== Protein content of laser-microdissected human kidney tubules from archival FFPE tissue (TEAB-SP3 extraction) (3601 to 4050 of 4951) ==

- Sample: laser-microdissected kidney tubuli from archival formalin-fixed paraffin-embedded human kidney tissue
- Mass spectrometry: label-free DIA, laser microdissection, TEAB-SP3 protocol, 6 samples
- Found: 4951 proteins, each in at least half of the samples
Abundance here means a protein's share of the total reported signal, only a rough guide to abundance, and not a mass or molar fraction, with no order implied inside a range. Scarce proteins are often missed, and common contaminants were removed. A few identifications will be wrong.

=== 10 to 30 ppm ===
ACOT2 (Acyl-coenzyme A thioesterase 2, mitochondrial) [P49753]; ACTR5 (Actin-related protein 5) [Q9H9F9]; ADCK1 (AarF domain-containing protein kinase 1) [Q86TW2]; ADGRE5 (Adhesion G protein-coupled receptor E5) [P48960]; ADGRL1 (Adhesion G protein-coupled receptor L1) [O94910]; AKAP1 (A-kinase anchor protein 1, mitochondrial) [Q92667]; ALG1 (Chitobiosyldiphosphodolichol beta-mannosyltransferase) [Q9BT22]; ANKIB1 (Ankyrin repeat and IBR domain-containing protein 1) [Q9P2G1]; ANO6 (Anoctamin-6) [Q4KMQ2]; ANP32E (Acidic leucine-rich nuclear phosphoprotein 32 family member E) [Q9BTT0]; AP1S1 (AP-1 complex subunit sigma-1A) [P61966]; ARHGAP27 (Rho GTPase-activating protein 27) [Q6ZUM4]; ARHGAP32 (Rho GTPase-activating protein 32) [A7KAX9]; ARHGAP4 (Rho GTPase-activating protein 4) [P98171]; ARHGAP6 (Rho GTPase-activating protein 6) [O43182]; ARHGEF18 (Rho guanine nucleotide exchange factor 18) [Q6ZSZ5].
ARIH1 (E3 ubiquitin-protein ligase ARIH1) [Q9Y4X5]; ARMC8 (Armadillo repeat-containing protein 8) [Q8IUR7]; ARSA (Arylsulfatase A) [P15289]; ASCC3 (Activating signal cointegrator 1 complex subunit 3) [Q8N3C0]; ATG7 (Ubiquitin-like modifier-activating enzyme ATG7) [O95352]; ATOX1 (Copper transport protein ATOX1) [O00244]; ATP2B4 (Plasma membrane calcium-transporting ATPase 4) [P23634]; ATP6V1G2 (V-type proton ATPase subunit G 2) [O95670]; ATP6V1G3 (V-type proton ATPase subunit G 3) [Q96LB4]; BCAS3 (BCAS3 microtubule associated cell migration factor) [Q9H6U6]; BIRC6 (Dual E2 ubiquitin-conjugating enzyme/E3 ubiquitin-protein ligase BIRC6) [Q9NR09]; BOD1L1 (Biorientation of chromosomes in cell division protein 1-like 1) [Q8NFC6]; BRD4 (Bromodomain-containing protein 4) [O60885]; BYSL (Bystin) [Q13895]; C11orf98 (Uncharacterized protein C11orf98) [E9PRG8]; C1orf198 (Uncharacterized protein C1orf198) [Q9H425].
C8A (Complement component C8 alpha chain) [P07357]; CAMK2G (Calcium/calmodulin-dependent protein kinase type II subunit gamma) [Q13555]; CASP7 (Caspase-7) [P55210]; CCDC90B (Coiled-coil domain-containing protein 90B, mitochondrial) [Q9GZT6]; CD163 (Scavenger receptor cysteine-rich type 1 protein M130) [Q86VB7]; CDA (Cytidine deaminase) [P32320]; CDC23 (Cell division cycle protein 23 homolog) [Q9UJX2]; CDC42EP1 (Cdc42 effector protein 1) [Q00587]; CDH11 (Cadherin-11) [P55287]; CDK9 (Cyclin-dependent kinase 9) [P50750]; CEP135 (Centrosomal protein of 135 kDa) [Q66GS9]; CFDP1 (Craniofacial development protein 1) [Q9UEE9]; CHCHD5 (Coiled-coil-helix-coiled-coil-helix domain-containing protein 5) [Q9BSY4]; CIAO2A (Cytosolic iron-sulfur assembly component 2A) [Q9H5X1]; CISD2 (CDGSH iron-sulfur domain-containing protein 2) [Q8N5K1]; CLDN16 (Claudin-16) [Q9Y5I7].
COMMD2 (COMM domain-containing protein 2) [Q86X83]; COMMD6 (COMM domain-containing protein 6) [Q7Z4G1]; COMP (Cartilage oligomeric matrix protein) [P49747]; COPS5 (COP9 signalosome complex subunit 5) [Q92905]; COQ10B (Coenzyme Q-binding protein COQ10 homolog B, mitochondrial) [Q9H8M1]; CPE (Carboxypeptidase E) [P16870]; CPEB2 (Cytoplasmic polyadenylation element-binding protein 2) [Q7Z5Q1]; CPPED1 (Serine/threonine-protein phosphatase CPPED1) [Q9BRF8]; CRELD1 (Protein disulfide isomerase CRELD1) [Q96HD1]; CSNK1D (Casein kinase I isoform delta) [P48730]; CSNK2B (Casein kinase II subunit beta) [P67870]; CTPS1 (CTP synthase 1) [P17812]; CTPS2 (CTP synthase 2) [Q9NRF8]; CUL4B (Cullin-4B) [Q13620]; CUL9 (Cullin-9) [Q8IWT3]; CYP7B1 (Cytochrome P450 7B1) [O75881].
CZIB (CXXC motif containing zinc binding protein) [Q9NWV4]; DDX60 (Probable ATP-dependent RNA helicase DDX60) [Q8IY21]; DERL1 (Derlin-1) [Q9BUN8]; DES (Desmin) [P17661]; DHCR7 (7-dehydrocholesterol reductase) [Q9UBM7]; DMKN (Dermokine) [Q6E0U4]; DNAJA1 (DnaJ homolog subfamily A member 1) [P31689]; DNAJB12 (DnaJ homolog subfamily B member 12) [Q9NXW2]; DNAJC30 (DnaJ homolog subfamily C member 30, mitochondrial) [Q96LL9]; DNM3 (Dynamin-3) [Q9UQ16]; EBNA1BP2 (Probable rRNA-processing protein EBP2) [Q99848]; EIF2A (Eukaryotic translation initiation factor 2A) [Q9BY44]; EIF4ENIF1 (Eukaryotic translation initiation factor 4E transporter) [Q9NRA8]; EIF5B (Eukaryotic translation initiation factor 5B) [O60841]; EIPR1 (EARP and GARP complex-interacting protein 1) [Q53HC9]; ELOC (Elongin-C) [Q15369].
ENAH (Protein enabled homolog) [Q8N8S7]; ENTPD1 (Ectonucleoside triphosphate diphosphohydrolase 1) [P49961]; EPX (Eosinophil peroxidase) [P11678]; FAF2 (FAS-associated factor 2) [Q96CS3]; FAM107B (Protein FAM107B) [Q9H098]; FAM120B (Constitutive coactivator of peroxisome proliferator-activated receptor gamma) [Q96EK7]; FAM169A (Soluble lamin-associated protein of 75 kDa) [Q9Y6X4]; FAM177A1 (Protein FAM177A1) [Q8N128]; FDX2 (Ferredoxin-2, mitochondrial) [Q6P4F2]; FGFR1OP2 (FGFR1 oncogene partner 2) [Q9NVK5]; FMR1 (Fragile X messenger ribonucleoprotein 1) [Q06787]; FNDC3A (Fibronectin type-III domain-containing protein 3A) [Q9Y2H6]; FRMD8 (FERM domain-containing protein 8) [Q9BZ67]; FUNDC2 (FUN14 domain-containing protein 2) [Q9BWH2]; GGCT (Gamma-glutamylcyclotransferase) [O75223]; GIT2 (ARF GTPase-activating protein GIT2) [Q14161].
GLCE (D-glucuronyl C5-epimerase) [O94923]; GLRX3 (Glutaredoxin-3) [O76003]; GLUL (Glutamine synthetase) [P15104]; GNAO1 (Guanine nucleotide-binding protein G(o) subunit alpha) [P09471]; GNL3 (Guanine nucleotide-binding protein-like 3) [Q9BVP2]; GOLGA7 (Golgin subfamily A member 7) [Q7Z5G4]; GPLD1 (Phosphatidylinositol-glycan-specific phospholipase D) [P80108]; GPNMB (Transmembrane glycoprotein NMB) [Q14956]; GPR89A/GPR89B (Golgi pH regulator A) [B7ZAQ6]; GTF2B (Transcription initiation factor IIB) [Q00403]; GTPBP1 (GTP-binding protein 1) [O00178]; GTPBP3 (5-taurinomethyluridine-[tRNA] synthase subunit GTPB3, mitochondrial) [Q969Y2]; HEATR3 (HEAT repeat-containing protein 3) [Q7Z4Q2]; HERC2 (E3 ubiquitin-protein ligase HERC2) [O95714]; HNF1B (Hepatocyte nuclear factor 1-beta) [P35680]; HPS6 (BLOC-2 complex member HPS6) [Q86YV9].
HSD17B13 (17-beta-hydroxysteroid dehydrogenase 13) [Q7Z5P4]; HYCC1 (Hyccin) [Q9BYI3]; IGFBP7 (Insulin-like growth factor-binding protein 7) [Q16270]; IGHV5-51/IGHV5-10-1 (Immunoglobulin heavy variable 5-51) [A0A0C4DH38]; IQSEC1 (IQ motif and SEC7 domain-containing protein 1) [Q6DN90]; ITPR3 (Inositol 1,4,5-trisphosphate-gated calcium channel ITPR3) [Q14573]; ITSN1 (Intersectin-1) [Q15811]; IVNS1ABP (Influenza virus NS1A-binding protein) [Q9Y6Y0]; JAM3 (Junctional adhesion molecule C) [Q9BX67]; KIFC3 (Kinesin-like protein KIFC3) [Q9BVG8]; KLC2 (Kinesin light chain 2) [Q9H0B6]; KLHDC4 (Kelch domain-containing protein 4) [Q8TBB5]; LARP4B (La-related protein 4B) [Q92615]; LENG1 (Leukocyte receptor cluster member 1) [Q96BZ8]; LONP2 (Lon protease homolog 2, peroxisomal) [Q86WA8]; LZTS3 (Leucine zipper putative tumor suppressor 3) [O60299].
M6PR (Cation-dependent mannose-6-phosphate receptor) [P20645]; MAN2B1 (Lysosomal alpha-mannosidase) [O00754]; MAP2K4 (Dual specificity mitogen-activated protein kinase kinase 4) [P45985]; MCC (Colorectal mutant cancer protein) [P23508]; MCM2 (DNA replication licensing factor MCM2) [P49736]; MCM7 (DNA replication licensing factor MCM7) [P33993]; MDC1 (Mediator of DNA damage checkpoint protein 1) [Q14676]; ME1 (NADP-dependent malic enzyme) [P48163]; MED4 (Mediator of RNA polymerase II transcription subunit 4) [Q9NPJ6]; METTL17 (Ribosome assembly protein METTL17, mitochondrial) [Q9H7H0]; MFGE8 (Lactadherin) [Q08431]; MICAL1 ([F-actin]-monooxygenase MICAL1) [Q8TDZ2]; MKRN2 (E3 ubiquitin-protein ligase makorin-2) [Q9H000]; MNDA (Myeloid cell nuclear differentiation antigen) [P41218]; MOXD1 (DBH-like monooxygenase protein 1) [Q6UVY6]; MPP7 (MAGUK p55 subfamily member 7) [Q5T2T1].
MRM1 (rRNA methyltransferase 1, mitochondrial) [Q6IN84]; MRPL18 (Large ribosomal subunit protein uL18m) [Q9H0U6]; MRPL28 (Large ribosomal subunit protein bL28m) [Q13084]; MRPL35 (Large ribosomal subunit protein bL35m) [Q9NZE8]; MRPL44 (Large ribosomal subunit protein mL44) [Q9H9J2]; MRPS18A (Large ribosomal subunit protein mL66) [Q9NVS2]; MRPS21 (Small ribosomal subunit protein bS21m) [P82921]; MTFMT (Methionyl-tRNA formyltransferase, mitochondrial) [Q96DP5]; MTMR14 (Phosphatidylinositol-3,5-bisphosphate 3-phosphatase MTMR14) [Q8NCE2]; MTO1 (5-taurinomethyluridine-[tRNA] synthase subunit MTO1, mitochondrial) [Q9Y2Z2]; MTX2 (Metaxin-2) [O75431]; NAA15 (N-alpha-acetyltransferase 15, NatA auxiliary subunit) [Q9BXJ9]; NCOA7 (Nuclear receptor coactivator 7) [Q8NI08]; NECTIN1 (Nectin-1) [Q15223]; NELFE (Negative elongation factor E) [P18615]; NISCH (Nischarin) [Q9Y2I1].
NMRAL1 (NmrA-like family domain-containing protein 1) [Q9HBL8]; NOC2L (Nucleolar complex protein 2 homolog) [Q9Y3T9]; NPTN (Neuroplastin) [Q9Y639]; NSUN4 (5-cytosine rRNA methyltransferase NSUN4) [Q96CB9]; NUBPL (Iron-sulfur cluster transfer protein NUBPL) [Q8TB37]; NUP37 (Nucleoporin Nup37) [Q8NFH4]; OGFR (Opioid growth factor receptor) [Q9NZT2]; OSBPL10 (Oxysterol-binding protein-related protein 10) [Q9BXB5]; OSBPL5 (Oxysterol-binding protein-related protein 5) [Q9H0X9]; PAFAH2 (Platelet-activating factor acetylhydrolase 2, cytoplasmic) [Q99487]; PARD6G (Partitioning defective 6 homolog gamma) [Q9BYG4]; PATL1 (Protein PAT1 homolog 1) [Q86TB9]; PCDH1 (Protocadherin-1) [Q08174]; PGM3 (Phosphoacetylglucosamine mutase) [O95394]; PGM5 (Phosphoglucomutase-like protein 5) [Q15124]; PHIP (PH-interacting protein) [Q8WWQ0].
PI4K2A (Phosphatidylinositol 4-kinase type 2-alpha) [Q9BTU6]; PIK3R2 (Phosphatidylinositol 3-kinase regulatory subunit beta) [O00459]; PLEKHF2 (Pleckstrin homology domain-containing family F member 2) [Q9H8W4]; PLEKHO2 (Pleckstrin homology domain-containing family O member 2) [Q8TD55]; PLXNA1 (Plexin-A1) [Q9UIW2]; POLD2 (DNA polymerase delta subunit 2) [P49005]; POM121C (Nuclear envelope pore membrane protein POM 121C) [A8CG34]; PPP1R14B (Protein phosphatase 1 regulatory subunit 14B) [Q96C90]; PPP1R8 (Nuclear inhibitor of protein phosphatase 1) [Q12972]; PPP3CB (Serine/threonine-protein phosphatase 2B catalytic subunit beta isoform) [P16298]; PQBP1 (Polyglutamine-binding protein 1) [O60828]; PUS7 (Pseudouridylate synthase 7 homolog) [Q96PZ0]; PYM1 (Partner of Y14 and mago) [Q9BRP8]; PYROXD2 (Pyridine nucleotide-disulfide oxidoreductase domain-containing protein 2) [Q8N2H3]; RAB11FIP1 (Rab11 family-interacting protein 1) [Q6WKZ4]; RAB17 (Ras-related protein Rab-17) [Q9H0T7].
RAB27B (Ras-related protein Rab-27B) [O00194]; RAB34 (Ras-related protein Rab-34) [Q9BZG1]; RAB3IL1 (Guanine nucleotide exchange factor for Rab-3A) [Q8TBN0]; RAB4A (Ras-related protein Rab-4A) [P20338]; RARRES2 (Retinoic acid receptor responder protein 2) [Q99969]; RBBP4 (Histone-binding protein RBBP4) [Q09028]; RBKS (Ribokinase) [Q9H477]; RBM15B (Putative RNA-binding protein 15B) [Q8NDT2]; RBM3 (RNA-binding protein 3) [P98179]; RBM33 (RNA-binding protein 33) [Q96EV2]; RFC2 (Replication factor C subunit 2) [P35250]; RHPN2 (Rhophilin-2) [Q8IUC4]; RNASE6 (Ribonuclease K6) [Q93091]; RNF123 (E3 ubiquitin-protein ligase RNF123) [Q5XPI4]; RPP25 (Ribonuclease P protein subunit p25) [Q9BUL9]; RPS6KA1 (Ribosomal protein S6 kinase alpha-1) [Q15418].
RUFY2 (RUN and FYVE domain-containing protein 2) [Q8WXA3]; RUSF1 (RUS family member 1) [Q96GQ5]; SAP130 (Histone deacetylase complex subunit SAP130) [Q9H0E3]; SAP30BP (SAP30-binding protein) [Q9UHR5]; SAR1B (Small COPII coat GTPase SAR1B) [Q9Y6B6]; SCAMP1 (Secretory carrier-associated membrane protein 1) [O15126]; SCFD1 (Sec1 family domain-containing protein 1) [Q8WVM8]; SCPEP1 (Retinoid-inducible serine carboxypeptidase) [Q9HB40]; SDCBP (Syntenin-1) [O00560]; SEC14L2 (SEC14-like protein 2) [O76054]; SEC62 (Translocation protein SEC62) [Q99442]; SEMA4B (Semaphorin-4B) [Q9NPR2]; SERPINA4 (Kallistatin) [P29622]; SETMAR (Histone-lysine N-methyltransferase SETMAR) [Q53H47]; SF3B4 (Splicing factor 3B subunit 4) [Q15427]; SKIC8 (Superkiller complex protein 8) [Q9GZS3].
SLC28A1 (Sodium/nucleoside cotransporter 1) [O00337]; SMARCA1 (SWI/SNF-related matrix-associated actin-dependent regulator of chromatin subfamily A member 1) [P28370]; SMARCE1 (SWI/SNF-related matrix-associated actin-dependent regulator of chromatin subfamily E member 1) [Q969G3]; SNCA (Alpha-synuclein) [P37840]; SNX9 (Sorting nexin-9) [Q9Y5X1]; SPCS2 (Signal peptidase complex subunit 2) [Q15005]; SPINT1 (Kunitz-type protease inhibitor 1) [O43278]; SPP2 (Secreted phosphoprotein 24) [Q13103]; SRGAP2 (SLIT-ROBO Rho GTPase-activating protein 2) [O75044]; SRSF11 (Serine/arginine-rich splicing factor 11) [Q05519]; SRSF4 (Serine/arginine-rich splicing factor 4) [Q08170]; ST14 (Suppressor of tumorigenicity 14 protein) [Q9Y5Y6]; STIM1 (Stromal interaction molecule 1) [Q13586]; STK4 (Serine/threonine-protein kinase 4) [Q13043]; SYK (Tyrosine-protein kinase SYK) [P43405]; TAOK1 (Serine/threonine-protein kinase TAO1) [Q7L7X3].
TAPBP (Tapasin) [O15533]; TBC1D1 (TBC1 domain family member 1) [Q86TI0]; TBC1D14 (TBC1 domain family member 14) [Q9P2M4]; TBC1D15 (TBC1 domain family member 15) [Q8TC07]; TBK1 (Serine/threonine-protein kinase TBK1) [Q9UHD2]; TCF20 (Transcription factor 20) [Q9UGU0]; TFB1M (Dimethyladenosine transferase 1, mitochondrial) [Q8WVM0]; TGFBRAP1 (Transforming growth factor-beta receptor-associated protein 1) [Q8WUH2]; THSD7A (Thrombospondin type-1 domain-containing protein 7A) [Q9UPZ6]; TM9SF3 (Transmembrane 9 superfamily member 3) [Q9HD45]; TMEM177 (Transmembrane protein 177) [Q53S58]; TMEM259 (Membralin) [Q4ZIN3]; TNPO3 (Transportin-3) [Q9Y5L0]; TOMM5 (Mitochondrial import receptor subunit TOM5 homolog) [Q8N4H5]; TPCN1 (Two pore channel protein 1) [Q9ULQ1]; TPT1 (Translationally-controlled tumor protein) [P13693].
TRA2A (Transformer-2 protein homolog alpha) [Q13595]; TRADD (Tumor necrosis factor receptor type 1-associated DEATH domain protein) [Q15628]; TRIM14 (Tripartite motif-containing protein 14) [Q14142]; TRMT112 (Multifunctional methyltransferase subunit TRM112-like protein) [Q9UI30]; TSC2 (Tuberin) [P49815]; TSC22D2 (TSC22 domain family protein 2) [O75157]; TSFM (Elongation factor Ts, mitochondrial) [P43897]; TUBGCP6 (Gamma-tubulin complex component 6) [Q96RT7]; U2SURP (U2 snRNP-associated SURP motif-containing protein) [O15042]; UBA3 (NEDD8-activating enzyme E1 catalytic subunit) [Q8TBC4]; UBA5 (Ubiquitin-like modifier-activating enzyme 5) [Q9GZZ9]; UBE2Z (Ubiquitin-conjugating enzyme E2 Z) [Q9H832]; UBR2 (E3 ubiquitin-protein ligase UBR2) [Q8IWV8]; UNC5CL (UNC5C-like protein) [Q8IV45]; USP25 (Ubiquitin carboxyl-terminal hydrolase 25) [Q9UHP3]; USP40 (Ubiquitin carboxyl-terminal hydrolase 40) [Q9NVE5].
VAMP7 (Vesicle-associated membrane protein 7) [P51809]; VCAN (Versican core protein) [P13611]; VCPIP1 (Deubiquitinating protein VCPIP1) [Q96JH7]; WDR43 (WD repeat-containing protein 43) [Q15061]; WDR59 (GATOR2 complex protein WDR59) [Q6PJI9]; WDR7 (WD repeat-containing protein 7) [Q9Y4E6]; XRCC1 (DNA repair protein XRCC1) [P18887]; ZC3H18 (Zinc finger CCCH domain-containing protein 18) [Q86VM9]; ZHX2 (Zinc fingers and homeoboxes protein 2) [Q9Y6X8].

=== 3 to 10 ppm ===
ABCF2 (ATP-binding cassette sub-family F member 2) [Q9UG63]; ABI3 (ABI gene family member 3) [Q9P2A4]; ABLIM2 (Actin-binding LIM protein 2) [Q6H8Q1]; ADAMTS16 (A disintegrin and metalloproteinase with thrombospondin motifs 16) [Q8TE57]; ADAMTSL4 (ADAMTS-like protein 4) [Q6UY14]; ADD2 (Beta-adducin) [P35612]; AFG2A (ATPase family gene 2 protein homolog A) [Q8NB90]; AFG2B (ATPase family gene 2 protein homolog B) [Q9BVQ7]; AGAP1 (Arf-GAP with GTPase, ANK repeat and PH domain-containing protein 1) [Q9UPQ3]; AGFG2 (Arf-GAP domain and FG repeat-containing protein 2) [O95081]; AGO3 (Protein argonaute-3) [Q9H9G7]; AIDA (Axin interactor, dorsalization-associated protein) [Q96BJ3]; AK6 (Adenylate kinase isoenzyme 6) [Q9Y3D8]; AMPD3 (AMP deaminase 3) [Q01432]; ANKS4B (Ankyrin repeat and SAM domain-containing protein 4B) [Q8N8V4]; ARHGAP12 (Rho GTPase-activating protein 12) [Q8IWW6]; ARHGEF37 (Rho guanine nucleotide exchange factor 37) [A1IGU5]; CADM1 (Cell adhesion molecule 1) [Q9BY67]; CARM1 (Histone-arginine methyltransferase CARM1) [Q86X55]; CASP1 (Caspase-1) [P29466]; CAV1 (Caveolin-1) [Q03135]; CDIPT (CDP-diacylglycerol--inositol 3-phosphatidyltransferase) [O14735]; CEP170 (Centrosomal protein of 170 kDa) [Q5SW79]; CEP43 (Centrosomal protein 43) [O95684].
CETN2 (Centrin-2) [P41208]; CFAP410 (Cilia- and flagella-associated protein 410) [O43822]; CGGBP1 (CGG triplet repeat-binding protein 1) [Q9UFW8]; CHERP (Calcium homeostasis endoplasmic reticulum protein) [Q8IWX8]; CHIT1 (Chitotriosidase-1) [Q13231]; CHORDC1 (Cysteine and histidine-rich domain-containing protein 1) [Q9UHD1]; CNNM3 (Metal transporter CNNM3) [Q8NE01]; CRABP1 (Cellular retinoic acid-binding protein 1) [P29762]; CREB1 (Cyclic AMP-responsive element-binding protein 1) [P16220]; CSTF3 (Cleavage stimulation factor subunit 3) [Q12996]; CTDP1 (RNA polymerase II subunit A C-terminal domain phosphatase) [Q9Y5B0]; CYP17A1 (Steroid 17-alpha-hydroxylase/17,20 lyase) [P05093]; CYRIB (CYFIP-related Rac1 interactor B) [Q9NUQ9]; DDX10 (Probable ATP-dependent RNA helicase DDX10) [Q13206]; DEPDC5 (GATOR1 complex protein DEPDC5) [O75140]; DIDO1 (Death-inducer obliterator 1) [Q9BTC0]; DMD (Dystrophin) [P11532]; DNAJC1 (DnaJ homolog subfamily C member 1) [Q96KC8]; DNM1 (Dynamin-1) [Q05193]; DNMT1 (DNA (cytosine-5)-methyltransferase 1) [P26358]; DPP9 (Dipeptidyl peptidase 9) [Q86TI2]; DST (Dystonin) [Q03001]; DTWD2 (tRNA-uridine aminocarboxypropyltransferase 2) [Q8NBA8]; ECSIT (Evolutionarily conserved signaling intermediate in Toll pathway, mitochondrial) [Q9BQ95].
EHBP1 (EH domain-binding protein 1) [Q8NDI1]; EMC4 (ER membrane protein complex subunit 4) [Q5J8M3]; ERAP2 (Endoplasmic reticulum aminopeptidase 2) [Q6P179]; EXOC3L4 (Exocyst complex component 3-like protein 4) [Q17RC7]; FABP4 (Fatty acid-binding protein, adipocyte) [P15090]; FBLN5 (Fibulin-5) [Q9UBX5]; FBXL8 (F-box/LRR-repeat protein 8) [Q96CD0]; FERMT1 (Fermitin family homolog 1) [Q9BQL6]; FNTA (Protein farnesyltransferase/geranylgeranyltransferase type-1 subunit alpha) [P49354]; GATD1 (Glutamine amidotransferase-like class 1 domain-containing protein 1) [Q8NB37]; GET4 (Golgi to ER traffic protein 4 homolog) [Q7L5D6]; GOLIM4 (Golgi integral membrane protein 4) [O00461]; GRTP1 (Growth hormone-regulated TBC protein 1) [Q5TC63]; GTF2A1 (Transcription initiation factor IIA subunit 1) [P52655]; GTF2F1 (General transcription factor IIF subunit 1) [P35269]; HBS1L (HBS1-like protein) [Q9Y450]; HERC4 (Probable E3 ubiquitin-protein ligase HERC4) [Q5GLZ8]; HMCN2 (Hemicentin-2) [Q8NDA2]; HOMER3 (Homer protein homolog 3) [Q9NSC5]; IER3IP1 (Immediate early response 3-interacting protein 1) [Q9Y5U9]; IFIT1 (Antiviral innate immune response effector IFIT1) [P09914]; IFIT5 (Interferon-induced protein with tetratricopeptide repeats 5) [Q13325]; IGSF3 (Immunoglobulin superfamily member 3) [O75054]; ISCU (Iron-sulfur cluster assembly enzyme ISCU) [Q9H1K1].
ITGB5 (Integrin beta-5) [P18084]; KAZN (Kazrin) [Q674X7]; LDB3 (LIM domain-binding protein 3) [O75112]; LGALS8 (Galectin-8) [O00214]; LRCH4 (Leucine-rich repeat and calponin homology domain-containing protein 4) [O75427]; MAPRE2 (Microtubule-associated protein RP/EB family member 2) [Q15555]; MBLAC2 (Acyl-coenzyme A thioesterase MBLAC2) [Q68D91]; MCM3 (DNA replication licensing factor MCM3) [P25205]; MCRIP1 (Mapk-regulated corepressor-interacting protein 1) [C9JLW8]; MCU (Calcium uniporter protein, mitochondrial) [Q8NE86]; MMP14 (Matrix metalloproteinase-14) [P50281]; MRC2 (C-type mannose receptor 2) [Q9UBG0]; MRPL39 (Large ribosomal subunit protein mL39) [Q9NYK5]; MRPL40 (Large ribosomal subunit protein mL40) [Q9NQ50]; MRPS12 (Small ribosomal subunit protein uS12m) [O15235]; MRPS31 (Small ribosomal subunit protein mS31) [Q92665]; MRPS35 (Small ribosomal subunit protein mS35) [P82673]; MRRF (Ribosome-recycling factor, mitochondrial) [Q96E11]; MTCL2 (Microtubule cross-linking factor 2) [O94964]; MYCBP2 (E3 ubiquitin-protein ligase MYCBP2) [O75592]; MYH1 (Myosin-1) [P12882]; NAAA (N-acylethanolamine-hydrolyzing acid amidase) [Q02083]; NBN (Nibrin) [O60934]; NCOR2 (Nuclear receptor corepressor 2) [Q9Y618].
NDEL1 (Nuclear distribution protein nudE-like 1) [Q9GZM8]; NEO1 (Neogenin) [Q92859]; NF2 (Merlin) [P35240]; NIPBL (Nipped-B-like protein) [Q6KC79]; NT5C2 (Cytosolic purine 5'-nucleotidase) [P49902]; NTMT1 (N-terminal Xaa-Pro-Lys N-methyltransferase 1) [Q9BV86]; NUP43 (Nucleoporin Nup43) [Q8NFH3]; NUP62 (Nuclear pore glycoprotein p62) [P37198]; ORM2 (Alpha-1-acid glycoprotein 2) [P19652]; OSBPL1A (Oxysterol-binding protein-related protein 1) [Q9BXW6]; P3H1 (Prolyl 3-hydroxylase 1) [Q32P28]; PARL (Presenilin-associated rhomboid-like protein, mitochondrial) [Q9H300]; PCSK1N (ProSAAS) [Q9UHG2]; PGS1 (CDP-diacylglycerol--glycerol-3-phosphate 3-phosphatidyltransferase, mitochondrial) [Q32NB8]; PIK3R1 (Phosphatidylinositol 3-kinase regulatory subunit alpha) [P27986]; PIK3R4 (Phosphoinositide 3-kinase regulatory subunit 4) [Q99570]; PLA2G4E (Cytosolic phospholipase A2 epsilon) [Q3MJ16]; PLCG1 (1-phosphatidylinositol 4,5-bisphosphate phosphodiesterase gamma-1) [P19174]; PPFIBP1 (Liprin-beta-1) [Q86W92]; PPIL3 (Peptidyl-prolyl cis-trans isomerase-like 3) [Q9H2H8]; PPM1B (Protein phosphatase 1B) [O75688]; PPM1F (Protein phosphatase 1F) [P49593]; PPP1R14A (Protein phosphatase 1 regulatory subunit 14A) [Q96A00]; PPP1R9B (Neurabin-2) [Q96SB3].
PPP2R5E (Serine/threonine-protein phosphatase 2A 56 kDa regulatory subunit epsilon isoform) [Q16537]; PPP4C (Serine/threonine-protein phosphatase 4 catalytic subunit) [P60510]; PRP4K (Serine/threonine-protein kinase PRP4 homolog) [Q13523]; PTRH1 (Peptidyl-tRNA hydrolase) [Q86Y79]; RAB31 (Ras-related protein Rab-31) [Q13636]; RAB3GAP1 (Rab3 GTPase-activating protein catalytic subunit) [Q15042]; RBM17 (Splicing factor 45) [Q96I25]; RIC8A (Chaperone Ric-8A) [Q9NPQ8]; RICTOR (Rapamycin-insensitive companion of mTOR) [Q6R327]; RIPK1 (Receptor-interacting serine/threonine-protein kinase 1) [Q13546]; RNASET2 (Ribonuclease T2) [O00584]; RNF31 (E3 ubiquitin-protein ligase RNF31) [Q96EP0]; RRP1B (Ribosomal RNA processing protein 1 homolog B) [Q14684]; RTN4IP1 (NAD(P)H oxidoreductase RTN4IP1, mitochondrial) [Q8WWV3]; S100A6 (Protein S100-A6) [P06703]; SAA4 (Serum amyloid A-4 protein) [P35542]; SBSPON (Somatomedin-B and thrombospondin type-1 domain-containing protein) [Q8IVN8]; SCO1 (Protein SCO1 homolog, mitochondrial) [O75880]; SDF4 (45 kDa calcium-binding protein) [Q9BRK5]; SELENOF (Selenoprotein F) [O60613]; SEPTIN10 (Septin-10) [Q9P0V9]; SETD7 (Histone-lysine N-methyltransferase SETD7) [Q8WTS6]; SIPA1L3 (Signal-induced proliferation-associated 1-like protein 3) [O60292]; SLC9A3 (Sodium/hydrogen exchanger 3) [P48764].
SMAD1/SMAD5 (Mothers against decapentaplegic homolog 1) [Q15797]; SNRPF (Small nuclear ribonucleoprotein F) [P62306]; SPECC1L (Cytospin-A) [Q69YQ0]; SRA1 (Steroid receptor RNA activator 1) [Q9HD15]; STAM2 (Signal transducing adapter molecule 2) [O75886]; STARD7 (StAR-related lipid transfer protein 7, mitochondrial) [Q9NQZ5]; STAT5B (Signal transducer and activator of transcription 5B) [P51692]; SYAP1 (Synapse-associated protein 1) [Q96A49]; SYNGR2 (Synaptogyrin-2) [O43760]; SZRD1 (SUZ RNA-binding domain-containing) [Q7Z422]; THAP4 (Peroxynitrite isomerase THAP4) [Q8WY91]; TOR1AIP2 (Torsin-1A-interacting protein 2) [Q8NFQ8]; TRAF2 (TNF receptor-associated factor 2) [Q12933]; TRAPPC5 (Trafficking protein particle complex subunit 5) [Q8IUR0]; TRIM21 (E3 ubiquitin-protein ligase TRIM21) [P19474]; TRMT1 (tRNA (guanine(26)-N(2))-dimethyltransferase) [Q9NXH9]; TRMT5 (tRNA (guanine(37)-N(1))-methyltransferase) [Q32P41]; TSN (Translin) [Q15631]; TXNRD1 (Thioredoxin reductase 1, cytoplasmic) [Q16881]; UGT1A7 (UDP-glucuronosyltransferase 1A7) [Q9HAW7]; WDR33 (pre-mRNA 3' end processing protein WDR33) [Q9C0J8]; XIAP (E3 ubiquitin-protein ligase XIAP) [P98170]; YTHDC2 (3'-5' RNA helicase YTHDC2) [Q9H6S0]; YTHDF2 (YTH domain-containing family protein 2) [Q9Y5A9].
YY1 (Transcriptional repressor protein YY1) [P25490].